Title: Macaca fascicularis PTGR3 (Prostaglandin reductase 3)

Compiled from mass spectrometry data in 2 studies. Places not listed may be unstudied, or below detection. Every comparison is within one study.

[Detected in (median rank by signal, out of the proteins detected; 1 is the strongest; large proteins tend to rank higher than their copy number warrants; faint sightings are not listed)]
  spinal cord: no. 2200 of 5200 (1 study)
  cerebral cortex: no. 2400 of 5300 (1 study)

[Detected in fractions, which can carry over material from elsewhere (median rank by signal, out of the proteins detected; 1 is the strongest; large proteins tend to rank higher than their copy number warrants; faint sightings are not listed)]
  cerebral cortex, synaptosomes: no. 640 of 7900 (1 study)